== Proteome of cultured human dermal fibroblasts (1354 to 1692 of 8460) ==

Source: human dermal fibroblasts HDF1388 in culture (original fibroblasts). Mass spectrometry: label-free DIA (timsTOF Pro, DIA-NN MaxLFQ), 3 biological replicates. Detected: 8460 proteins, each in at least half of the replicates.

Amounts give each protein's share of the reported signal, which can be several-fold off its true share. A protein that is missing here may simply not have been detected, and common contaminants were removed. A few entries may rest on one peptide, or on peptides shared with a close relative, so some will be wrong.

* LAMTOR4 Ragulator complex protein LAMTOR4 [Q0VGL1] — 0.015%
* PFDN4 Prefoldin subunit 4 [Q9NQP4] — 0.015%
* ZFPL1 Zinc finger protein-like 1 [O95159] — 0.015%
* RAB8A Ras-related protein Rab-8A [P61006] — 0.015%
* RRM2B Ribonucleoside-diphosphate reductase subunit M2 B [Q7LG56] — 0.015%
* FUS RNA-binding protein FUS [P35637] — 0.015%
* CCAR2 Cell cycle and apoptosis regulator protein 2 [Q8N163] — 0.015%
* SUMF2 Inactive C-alpha-formylglycine-generating enzyme 2 [Q8NBJ7] — 0.015%
* FIS1 Mitochondrial fission 1 protein [Q9Y3D6] — 0.015%
* PDHB Pyruvate dehydrogenase E1 component subunit beta, mitochondrial [P11177] — 0.015%
* MSRB3 Methionine-R-sulfoxide reductase B3 [Q8IXL7] — 0.015%
* EMC1 ER membrane protein complex subunit 1 [Q8N766] — 0.015%
* GLS Glutaminase kidney isoform, mitochondrial [O94925] — 0.015%
* RSL1D1 Ribosomal L1 domain-containing protein 1 [O76021] — 0.015%
* NAE1 NEDD8-activating enzyme E1 regulatory subunit [Q13564] — 0.015%
* TXNRD1 Thioredoxin reductase 1, cytoplasmic [Q16881] — 0.015%
* AK4 Adenylate kinase 4, mitochondrial [P27144] — 0.015%
* GPS1 COP9 signalosome complex subunit 1 [Q13098] — 0.015%
* TMC4 Voltage-gated chloride channel TMC4 [Q7Z404] — 0.015%
* MFSD10 Major facilitator superfamily domain-containing protein 10 [Q14728] — 0.015%
* TAPBP Tapasin [O15533] — 0.015%
* TPM2 Tropomyosin beta chain [P07951] — 0.015%
* UPF1 Regulator of nonsense transcripts 1 [Q92900] — 0.015%
* ERAP1 Endoplasmic reticulum aminopeptidase 1 [Q9NZ08] — 0.015%
* HMGA2 High mobility group protein HMGI-C [P52926] — 0.015%
* COX7A1 Cytochrome c oxidase subunit 7A1, mitochondrial [P24310] — 0.015%
* SLC27A1 Long-chain fatty acid transport protein 1 [Q6PCB7] — 0.015%
* PDLIM5 PDZ and LIM domain protein 5 [Q96HC4] — 0.015%
* XPOT Exportin-T [O43592] — 0.015%
* TIMP1 Metalloproteinase inhibitor 1 [P01033] — 0.015%
* CHTOP Chromatin target of PRMT1 protein [Q9Y3Y2] — 0.015%
* PTPA Serine/threonine-protein phosphatase 2A activator [Q15257] — 0.015%
* LAMTOR2 Ragulator complex protein LAMTOR2 [Q9Y2Q5] — 0.015%
* SIAE Sialate O-acetylesterase [Q9HAT2] — 0.015%
* CSNK2A1 Casein kinase II subunit alpha [P68400] — 0.015%
* ARHGAP17 Rho GTPase-activating protein 17 [Q68EM7] — 0.015%
* SNTB2 Beta-2-syntrophin [Q13425] — 0.015%
* TRMT112 Multifunctional methyltransferase subunit TRM112-like protein [Q9UI30] — 0.015%
* FDPS Farnesyl pyrophosphate synthase [P14324] — 0.015%
* MVB12A Multivesicular body subunit 12A [Q96EY5] — 0.015%
* DENR Density-regulated protein [O43583] — 0.015%
* NCLN BOS complex subunit NCLN [Q969V3] — 0.015%
* HNRNPH2 Heterogeneous nuclear ribonucleoprotein H2 [P55795] — 0.015%
* UQCRQ Cytochrome b-c1 complex subunit 8 [O14949] — 0.015%
* GALM Galactose mutarotase [Q96C23] — 0.015%
* SRRM2 Serine/arginine repetitive matrix protein 2 [Q9UQ35] — 0.015%
* ATP6V1H V-type proton ATPase subunit H [Q9UI12] — 0.015%
* UCHL3 Ubiquitin carboxyl-terminal hydrolase isozyme L3 [P15374] — 0.015%
* CTBP1 C-terminal-binding protein 1 [Q13363] — 0.015%
* ELN Elastin [P15502] — 0.015%
* PTGS1 Prostaglandin G/H synthase 1 [P23219] — 0.015%
* EXOSC4 Exosome complex component RRP41 [Q9NPD3] — 0.015%
* YKT6 Synaptobrevin homolog YKT6 [O15498] — 0.015%
* UBA2 SUMO-activating enzyme subunit 2 [Q9UBT2] — 0.015%
* CHMP1B Charged multivesicular body protein 1b [Q7LBR1] — 0.015%
* SNRPF Small nuclear ribonucleoprotein F [P62306] — 0.015%
* ACADM Medium-chain specific acyl-CoA dehydrogenase, mitochondrial [P11310] — 0.015%
* TMEM119 Transmembrane protein 119 [Q4V9L6] — 0.015%
* ZW10 Centromere/kinetochore protein zw10 homolog [O43264] — 0.015%
* CXCL12 Stromal cell-derived factor 1 [P48061] — 0.015%
* SRP72 Signal recognition particle subunit SRP72 [O76094] — 0.015%
* GLRX3 Glutaredoxin-3 [O76003] — 0.015%
* SPNS1 Protein spinster homolog 1 [Q9H2V7] — 0.015%
* PSMB7 Proteasome subunit beta type-7 [Q99436] — 0.015%
* DLAT Dihydrolipoyllysine-residue acetyltransferase component of pyruvate dehydrogenase complex, mitochondrial [P10515] — 0.015%
* IAH1 Isoamyl acetate-hydrolyzing esterase 1 homolog [Q2TAA2] — 0.015%
* BCL2L2 Bcl-2-like protein 2 [Q92843] — 0.015%
* PDCD6 Programmed cell death protein 6 [O75340] — 0.015%
* NSF Vesicle-fusing ATPase [P46459] — 0.014%
* SCYL1 N-terminal kinase-like protein [Q96KG9] — 0.014%
* HMGN3 High mobility group nucleosome-binding domain-containing protein 3 [Q15651] — 0.014%
* ENDOG Endonuclease G, mitochondrial [Q14249] — 0.014%
* ARSB Arylsulfatase B [P15848] — 0.014%
* VPS26B Vacuolar protein sorting-associated protein 26B [Q4G0F5] — 0.014%
* SLC44A1 Choline transporter-like protein 1 [Q8WWI5] — 0.014%
* NDRG3 Protein NDRG3 [Q9UGV2] — 0.014%
* CSK Tyrosine-protein kinase CSK [P41240] — 0.014%
* PDXDC1 Pyridoxal-dependent decarboxylase domain-containing protein 1 [Q6P996] — 0.014%
* ECE1 Endothelin-converting enzyme 1 [P42892] — 0.014%
* PDXK Pyridoxal kinase [O00764] — 0.014%
* PACSIN2 Protein kinase C and casein kinase substrate in neurons protein 2 [Q9UNF0] — 0.014%
* AP2S1 AP-2 complex subunit sigma [P53680] — 0.014%
* RUFY1 RUN and FYVE domain-containing protein 1 [Q96T51] — 0.014%
* MOB4 MOB-like protein phocein [Q9Y3A3] — 0.014%
* PRKCA Protein kinase C alpha type [P17252] — 0.014%
* C9orf57 Uncharacterized protein C9orf57 [Q5W0N0] — 0.014%
* TP53I11 Tumor protein p53-inducible protein 11 [O14683] — 0.014%
* STOML3 Stomatin-like protein 3 [Q8TAV4] — 0.014%, detected in 2 of 3
* NOP56 Nucleolar protein 56 [O00567] — 0.014%
* NAA15 N-alpha-acetyltransferase 15, NatA auxiliary subunit [Q9BXJ9] — 0.014%
* DNAJB4 DnaJ homolog subfamily B member 4 [Q9UDY4] — 0.014%
* JAK1 Tyrosine-protein kinase JAK1 [P23458] — 0.014%
* VBP1 Prefoldin subunit 3 [P61758] — 0.014%
* CDK4 Cyclin-dependent kinase 4 [P11802] — 0.014%
* BAG6 Large proline-rich protein BAG6 [P46379] — 0.014%
* ITPR3 Inositol 1,4,5-trisphosphate-gated calcium channel ITPR3 [Q14573] — 0.014%
* ADAMTSL4 ADAMTS-like protein 4 [Q6UY14] — 0.014%
* PNPLA6 Patatin-like phospholipase domain-containing protein 6 [Q8IY17] — 0.014%
* CCDC22 Coiled-coil domain-containing protein 22 [O60826] — 0.014%
* RAB1B Ras-related protein Rab-1B [Q9H0U4] — 0.014%
* ECPAS Proteasome adapter and scaffold protein ECM29 [Q5VYK3] — 0.014%
* PIGS GPI-anchor transamidase component PIGS [Q96S52] — 0.014%
* SLC16A3 Monocarboxylate transporter 4 [O15427] — 0.014%
* ACOT1 Acyl-coenzyme A thioesterase 1 [Q86TX2] — 0.014%
* CYP51A1 Lanosterol 14-alpha demethylase [Q16850] — 0.014%
* SNRNP200 U5 small nuclear ribonucleoprotein 200 kDa helicase [O75643] — 0.014%
* NDFIP1 NEDD4 family-interacting protein 1 [Q9BT67] — 0.014%, detected in 2 of 3
* NRDC Nardilysin [O43847] — 0.014%
* COPS2 COP9 signalosome complex subunit 2 [P61201] — 0.014%
* COX5A Cytochrome c oxidase subunit 5A, mitochondrial [P20674] — 0.014%
* RPP38 Ribonuclease P protein subunit p38 [P78345] — 0.014%
* NUP93 Nuclear pore complex protein Nup93 [Q8N1F7] — 0.014%
* NLN Neurolysin, mitochondrial [Q9BYT8] — 0.014%
* RPL22L1 Ribosomal protein eL22-like [Q6P5R6] — 0.014%
* OGA Protein O-GlcNAcase [O60502] — 0.014%
* MYLK Myosin light chain kinase, smooth muscle [Q15746] — 0.014%
* FAF1 FAS-associated factor 1 [Q9UNN5] — 0.014%
* CHORDC1 Cysteine and histidine-rich domain-containing protein 1 [Q9UHD1] — 0.014%
* ZMPSTE24 CAAX prenyl protease 1 homolog [O75844] — 0.014%
* UTRN Utrophin [P46939] — 0.014%
* SAMHD1 Deoxynucleoside triphosphate triphosphohydrolase SAMHD1 [Q9Y3Z3] — 0.014%
* FAM120A Constitutive coactivator of PPAR-gamma-like protein 1 [Q9NZB2] — 0.014%
* ALAD Delta-aminolevulinic acid dehydratase [P13716] — 0.014%
* IER3IP1 Immediate early response 3-interacting protein 1 [Q9Y5U9] — 0.014%
* ATP6AP1 V-type proton ATPase subunit S1 [Q15904] — 0.014%
* SYNPO2 Synaptopodin-2 [Q9UMS6] — 0.014%
* TRA2B Transformer-2 protein homolog beta [P62995] — 0.014%
* ATAD3A ATPase family AAA domain-containing protein 3A [Q9NVI7] — 0.014%
* APEH Acylamino-acid-releasing enzyme [P13798] — 0.014%
* GPD2 Glycerol-3-phosphate dehydrogenase, mitochondrial [P43304] — 0.014%
* RALY RNA-binding protein Raly [Q9UKM9] — 0.014%
* VPS35L VPS35 endosomal protein-sorting factor-like [Q7Z3J2] — 0.014%
* NASP Nuclear autoantigenic sperm protein [P49321] — 0.014%
* UBR4 E3 ubiquitin-protein ligase UBR4 [Q5T4S7] — 0.014%
* CD151 CD151 antigen [P48509] — 0.014%
* TMEM214 Transmembrane protein 214 [Q6NUQ4] — 0.014%
* ADD3 Gamma-adducin [Q9UEY8] — 0.014%
* GRN Progranulin [P28799] — 0.014%
* ATG3 Ubiquitin-like-conjugating enzyme ATG3 [Q9NT62] — 0.014%
* LRRC40 Leucine-rich repeat-containing protein 40 [Q9H9A6] — 0.014%
* FAHD2A Oxaloacetate tautomerase FAHD2A, mitochondrial [Q96GK7] — 0.014%
* Q6ZSR9 Uncharacterized protein FLJ45252 — 0.014%
* PBDC1 Protein PBDC1 [Q9BVG4] — 0.014%
* P3H4 Endoplasmic reticulum protein SC65 [Q92791] — 0.014%
* GALNT2 Polypeptide N-acetylgalactosaminyltransferase 2 [Q10471] — 0.014%
* CRAT Carnitine O-acetyltransferase [P43155] — 0.014%
* RBMX RNA-binding motif protein, X chromosome [P38159] — 0.014%
* SPCS1 Signal peptidase complex subunit 1 [Q9Y6A9] — 0.014%
* CHCHD3 MICOS complex subunit MIC19 [Q9NX63] — 0.014%
* ACOT13 Acyl-coenzyme A thioesterase 13 [Q9NPJ3] — 0.014%
* ACTR1B Beta-centractin [P42025] — 0.014%
* API5 Apoptosis inhibitor 5 [Q9BZZ5] — 0.014%
* ATXN2L Ataxin-2-like protein [Q8WWM7] — 0.014%
* DCTN4 Dynactin subunit 4 [Q9UJW0] — 0.014%
* CASK Peripheral plasma membrane protein CASK [O14936] — 0.014%
* AP3D1 AP-3 complex subunit delta-1 [O14617] — 0.014%
* GRB7 Growth factor receptor-bound protein 7 [Q14451] — 0.014%
* COL2A1 Collagen alpha-1(II) chain [P02458] — 0.014%
* NIBAN1 Protein Niban 1 [Q9BZQ8] — 0.014%
* RABIF Guanine nucleotide exchange factor MSS4 [P47224] — 0.013%
* LEMD2 LEM domain-containing protein 2 [Q8NC56] — 0.013%
* PTCD3 Small ribosomal subunit protein mS39 [Q96EY7] — 0.013%
* PMVK Phosphomevalonate kinase [Q15126] — 0.013%
* RIC8A Chaperone Ric-8A [Q9NPQ8] — 0.013%
* PFN2 Profilin-2 [P35080] — 0.013%
* TMED4 Transmembrane emp24 domain-containing protein 4 [Q7Z7H5] — 0.013%
* IFITM3 Interferon-induced transmembrane protein 3 [Q01628] — 0.013%
* BIN1 Myc box-dependent-interacting protein 1 [O00499] — 0.013%
* GYS1 Glycogen [starch] synthase, muscle [P13807] — 0.013%
* LNPEP Leucyl-cystinyl aminopeptidase [Q9UIQ6] — 0.013%
* PSMB8 Proteasome subunit beta type-8 [P28062] — 0.013%
* PYGL Glycogen phosphorylase, liver form [P06737] — 0.013%
* PITRM1 Presequence protease, mitochondrial [Q5JRX3] — 0.013%
* VPS51 Vacuolar protein sorting-associated protein 51 homolog [Q9UID3] — 0.013%
* KL Klotho [Q9UEF7] — 0.013%
* NUMA1 Nuclear mitotic apparatus protein 1 [Q14980] — 0.013%
* CRK Adapter molecule crk [P46108] — 0.013%
* CHMP3 Charged multivesicular body protein 3 [Q9Y3E7] — 0.013%
* DGKA Diacylglycerol kinase alpha [P23743] — 0.013%
* TIMM50 Mitochondrial import inner membrane translocase subunit TIM50 [Q3ZCQ8] — 0.013%
* SNRNP70 U1 small nuclear ribonucleoprotein 70 kDa [P08621] — 0.013%
* PSMG1 Proteasome assembly chaperone 1 [O95456] — 0.013%
* TECR Very-long-chain enoyl-CoA reductase [Q9NZ01] — 0.013%
* QDPR Dihydropteridine reductase [P09417] — 0.013%
* PWP1 Periodic tryptophan protein 1 homolog [Q13610] — 0.013%
* ADAM10 Disintegrin and metalloproteinase domain-containing protein 10 [O14672] — 0.013%
* TGFB1I1 Transforming growth factor beta-1-induced transcript 1 protein [O43294] — 0.013%
* ARMCX3 Armadillo repeat-containing X-linked protein 3 [Q9UH62] — 0.013%
* CUL2 Cullin-2 [Q13617] — 0.013%
* BCAT1 Branched-chain-amino-acid aminotransferase, cytosolic [P54687] — 0.013%
* EIF2A Eukaryotic translation initiation factor 2A [Q9BY44] — 0.013%
* PHYKPL 5-phosphohydroxy-L-lysine phospho-lyase [Q8IUZ5] — 0.013%
* RAB13 Ras-related protein Rab-13 [P51153] — 0.013%
* PODXL Podocalyxin [O00592] — 0.013%
* IFI16 Gamma-interferon-inducible protein 16 [Q16666] — 0.013%
* CTPS1 CTP synthase 1 [P17812] — 0.013%
* ECH1 Delta(3,5)-Delta(2,4)-dienoyl-CoA isomerase, mitochondrial [Q13011] — 0.013%
* MPC2 Mitochondrial pyruvate carrier 2 [O95563] — 0.013%
* GOLIM4 Golgi integral membrane protein 4 [O00461] — 0.013%
* TWF1 Twinfilin-1 [Q12792] — 0.013%
* SMU1 WD40 repeat-containing protein SMU1 [Q2TAY7] — 0.013%
* ENO2 Gamma-enolase [P09104] — 0.013%
* COMMD3 COMM domain-containing protein 3 [Q9UBI1] — 0.013%
* RPL36AL Ribosomal protein eL42-like [Q969Q0] — 0.013%
* PDCD6IP Programmed cell death 6-interacting protein [Q8WUM4] — 0.013%
* VPS33A Vacuolar protein sorting-associated protein 33A [Q96AX1] — 0.013%
* NTPCR Cancer-related nucleoside-triphosphatase [Q9BSD7] — 0.013%
* IGF2R Cation-independent mannose-6-phosphate receptor [P11717] — 0.013%
* SKIC2 Superkiller complex protein 2 [Q15477] — 0.013%
* STK24 Serine/threonine-protein kinase 24 [Q9Y6E0] — 0.013%
* DDR2 Discoidin domain-containing receptor 2 [Q16832] — 0.013%
* HIP1 Huntingtin-interacting protein 1 [O00291] — 0.013%
* LPXN Leupaxin [O60711] — 0.013%
* VPS4B Vacuolar protein sorting-associated protein 4B [O75351] — 0.013%
* CNGA2 Cyclic nucleotide-gated channel alpha-2 [Q16280] — 0.013%
* DHRS4 Dehydrogenase/reductase SDR family member 4 [Q9BTZ2] — 0.013%
* FKBP2 Peptidyl-prolyl cis-trans isomerase FKBP2 [P26885] — 0.013%
* KPNA4 Importin subunit alpha-3 [O00629] — 0.013%
* TBCD Tubulin-specific chaperone D [Q9BTW9] — 0.013%
* RELA Transcription factor p65 [Q04206] — 0.013%
* MMP14 Matrix metalloproteinase-14 [P50281] — 0.013%
* COG7 Conserved oligomeric Golgi complex subunit 7 [P83436] — 0.013%
* BET1 BET1 homolog [O15155] — 0.013%
* SPTLC1 Serine palmitoyltransferase 1 [O15269] — 0.013%
* FSTL1 Follistatin-related protein 1 [Q12841] — 0.013%
* ACSL4 Long-chain-fatty-acid--CoA ligase 4 [O60488] — 0.013%
* LANCL1 Glutathione S-transferase LANCL1 [O43813] — 0.013%
* SCPEP1 Retinoid-inducible serine carboxypeptidase [Q9HB40] — 0.013%
* WASF2 Actin-binding protein WASF2 [Q9Y6W5] — 0.013%
* ITPA Inosine triphosphate pyrophosphatase [Q9BY32] — 0.013%
* EFEMP2 EGF-containing fibulin-like extracellular matrix protein 2 [O95967] — 0.013%
* RAD23A UV excision repair protein RAD23 homolog A [P54725] — 0.013%
* NDUFB7 NADH dehydrogenase [ubiquinone] 1 beta subcomplex subunit 7 [P17568] — 0.013%
* PPP3CA Protein phosphatase 3 catalytic subunit alpha [Q08209] — 0.013%
* RPS6KA3 Ribosomal protein S6 kinase alpha-3 [P51812] — 0.013%
* QKI KH domain-containing RNA-binding protein QKI [Q96PU8] — 0.013%
* AK5 Adenylate kinase isoenzyme 5 [Q9Y6K8] — 0.013%
* OSBPL8 Oxysterol-binding protein-related protein 8 [Q9BZF1] — 0.013%
* SLK STE20-like serine/threonine-protein kinase [Q9H2G2] — 0.013%
* CTSL Procathepsin L [P07711] — 0.013%
* ADPGK ADP-dependent glucokinase [Q9BRR6] — 0.013%
* PROCR Endothelial protein C receptor [Q9UNN8] — 0.013%
* DNM2 Dynamin-2 [P50570] — 0.013%
* ABCF3 ATP-binding cassette sub-family F member 3 [Q9NUQ8] — 0.013%
* TXN2 Thioredoxin, mitochondrial [Q99757] — 0.013%
* ABI1 Abl interactor 1 [Q8IZP0] — 0.013%
* MICAL1 [F-actin]-monooxygenase MICAL1 [Q8TDZ2] — 0.013%
* ADSS2 Adenylosuccinate synthetase isozyme 2 [P30520] — 0.012%
* MAVS Mitochondrial antiviral-signaling protein [Q7Z434] — 0.012%
* PURB Transcriptional regulator protein Pur-beta [Q96QR8] — 0.012%
* ELMO2 Engulfment and cell motility protein 2 [Q96JJ3] — 0.012%
* PODN Podocan [Q7Z5L7] — 0.012%
* CSTF2 Cleavage stimulation factor subunit 2 [P33240] — 0.012%
* LAMTOR3 Ragulator complex protein LAMTOR3 [Q9UHA4] — 0.012%
* HMGN1 Non-histone chromosomal protein HMG-14 [P05114] — 0.012%
* PRPF6 Pre-mRNA-processing factor 6 [O94906] — 0.012%
* ZBTB4 Zinc finger and BTB domain-containing protein 4 [Q9P1Z0] — 0.012%
* FLOT2 Flotillin-2 [Q14254] — 0.012%
* EMC6 ER membrane protein complex subunit 6 [Q9BV81] — 0.012%
* SYNC Syncoilin [Q9H7C4] — 0.012%
* PCYT1A Choline-phosphate cytidylyltransferase A [P49585] — 0.012%
* COPS6 COP9 signalosome complex subunit 6 [Q7L5N1] — 0.012%
* ENOPH1 Enolase-phosphatase E1 [Q9UHY7] — 0.012%
* PRCP Lysosomal Pro-X carboxypeptidase [P42785] — 0.012%
* SLC12A4 Solute carrier family 12 member 4 [Q9UP95] — 0.012%
* ACAD9 Complex I assembly factor ACAD9, mitochondrial [Q9H845] — 0.012%
* RP2 Protein XRP2 [O75695] — 0.012%
* EDF1 Endothelial differentiation-related factor 1 [O60869] — 0.012%
* CBX3 Chromobox protein homolog 3 [Q13185] — 0.012%
* OCC1 Overexpressed in colon carcinoma 1 protein [Q8TAD7] — 0.012%
* MCU Calcium uniporter protein, mitochondrial [Q8NE86] — 0.012%
* TMED3 Transmembrane emp24 domain-containing protein 3 [Q9Y3Q3] — 0.012%
* RALB Ras-related protein Ral-B [P11234] — 0.012%
* CZIB CXXC motif containing zinc binding protein [Q9NWV4] — 0.012%
* ECI2 Enoyl-CoA delta isomerase 2 [O75521] — 0.012%
* PPP5C Serine/threonine-protein phosphatase 5 [P53041] — 0.012%
* PRPF8 Pre-mRNA-processing-splicing factor 8 [Q6P2Q9] — 0.012%
* COL16A1 Collagen alpha-1(XVI) chain [Q07092] — 0.012%
* HNRNPUL1 Heterogeneous nuclear ribonucleoprotein U-like protein 1 [Q9BUJ2] — 0.012%
* EXOSC3 Exosome complex component RRP40 [Q9NQT5] — 0.012%
* DYNLT1 Dynein light chain Tctex-type 1 [P63172] — 0.012%
* UBA5 Ubiquitin-like modifier-activating enzyme 5 [Q9GZZ9] — 0.012%
* LRRTM1 Leucine-rich repeat transmembrane neuronal protein 1 [Q86UE6] — 0.012%
* SEC24B Protein transport protein Sec24B [O95487] — 0.012%
* POFUT1 GDP-fucose protein O-fucosyltransferase 1 [Q9H488] — 0.012%
* VAC14 Protein VAC14 homolog [Q08AM6] — 0.012%
* EIF3J Eukaryotic translation initiation factor 3 subunit J [O75822] — 0.012%
* WNK1 Serine/threonine-protein kinase WNK1 [Q9H4A3] — 0.012%
* EHD4 EH domain-containing protein 4 [Q9H223] — 0.012%
* YAP1 Transcriptional coactivator YAP1 [P46937] — 0.012%
* GNL1 Guanine nucleotide-binding protein-like 1 [P36915] — 0.012%
* APOBEC3C DNA dC->dU-editing enzyme APOBEC-3C [Q9NRW3] — 0.012%
* FUBP3 Far upstream element-binding protein 3 [Q96I24] — 0.012%
* ACSL3 Fatty acid CoA ligase Acsl3 [O95573] — 0.012%
* RAB3GAP2 Rab3 GTPase-activating protein non-catalytic subunit [Q9H2M9] — 0.012%
* AP2A2 AP-2 complex subunit alpha-2 [O94973] — 0.012%
* CPPED1 Serine/threonine-protein phosphatase CPPED1 [Q9BRF8] — 0.012%
* COPS8 COP9 signalosome complex subunit 8 [Q99627] — 0.012%
* VPS4A Vacuolar protein sorting-associated protein 4A [Q9UN37] — 0.012%
* RANGAP1 Ran GTPase-activating protein 1 [P46060] — 0.012%
* NAPG Gamma-soluble NSF attachment protein [Q99747] — 0.012%
* PLSCR3 Phospholipid scramblase 3 [Q9NRY6] — 0.012%
* DDX19A ATP-dependent RNA helicase DDX19A [Q9NUU7] — 0.012%
* PLEKHO2 Pleckstrin homology domain-containing family O member 2 [Q8TD55] — 0.012%
* TMEM263 Transmembrane protein 263 [Q8WUH6] — 0.012%
* CMTM6 CKLF-like MARVEL transmembrane domain-containing protein 6 [Q9NX76] — 0.012%
* ALDH6A1 Methylmalonate-semialdehyde/malonate-semialdehyde dehydrogenase [acylating], mitochondrial [Q02252] — 0.012%
* EIF4A2 Eukaryotic initiation factor 4A-II [Q14240] — 0.012%
* SYAP1 Synapse-associated protein 1 [Q96A49] — 0.012%
* RPS15 Small ribosomal subunit protein uS19 [P62841] — 0.012%
* MT1B Metallothionein-1B [P07438] — 0.012%
* CPOX Oxygen-dependent coproporphyrinogen-III oxidase, mitochondrial [P36551] — 0.012%
* RBX1 E3 ubiquitin-protein ligase RBX1 [P62877] — 0.012%
* TCEAL3 Transcription elongation factor A protein-like 3 [Q969E4] — 0.012%
* TP53BP1 TP53-binding protein 1 [Q12888] — 0.012%
* DCTN3 Dynactin subunit 3 [O75935] — 0.012%
* HSPA12A Heat shock 70 kDa protein 12A [O43301] — 0.012%
* NEGR1 Neuronal growth regulator 1 [Q7Z3B1] — 0.012%
* PACS1 Phosphofurin acidic cluster sorting protein 1 [Q6VY07] — 0.012%
* DDRGK1 DDRGK domain-containing protein 1 [Q96HY6] — 0.012%
* MYO9B Unconventional myosin-IXb [Q13459] — 0.012%
* SEC24A Protein transport protein Sec24A [O95486] — 0.012%
* DTD1 D-aminoacyl-tRNA deacylase 1 [Q8TEA8] — 0.012%
* PRMT5 Protein arginine N-methyltransferase 5 [O14744] — 0.012%
* SRSF10 Serine/arginine-rich splicing factor 10 [O75494] — 0.012%
* HYCC1 Hyccin [Q9BYI3] — 0.012%
* GLT8D1 Glycosyltransferase 8 domain-containing protein 1 [Q68CQ7] — 0.012%
* CUL1 Cullin-1 [Q13616] — 0.012%
* DAG1 Dystroglycan 1 [Q14118] — 0.012%
* ADSL Adenylosuccinate lyase [P30566] — 0.012%
* MXRA8 Matrix remodeling-associated protein 8 [Q9BRK3] — 0.012%
* SLC25A13 Electrogenic aspartate/glutamate antiporter SLC25A13, mitochondrial [Q9UJS0] — 0.012%
* TIMM13 Mitochondrial import inner membrane translocase subunit Tim13 [Q9Y5L4] — 0.012%
* FAM210B Protein FAM210B, mitochondrial [Q96KR6] — 0.012%
* UBA6 Ubiquitin-like modifier-activating enzyme 6 [A0AVT1] — 0.012%
* DOCK7 Dedicator of cytokinesis protein 7 [Q96N67] — 0.012%
* NUDCD2 NudC domain-containing protein 2 [Q8WVJ2] — 0.012%
* L3HYPDH Trans-3-hydroxy-L-proline dehydratase [Q96EM0] — 0.012%
* CTNNB1 Catenin beta-1 [P35222] — 0.012%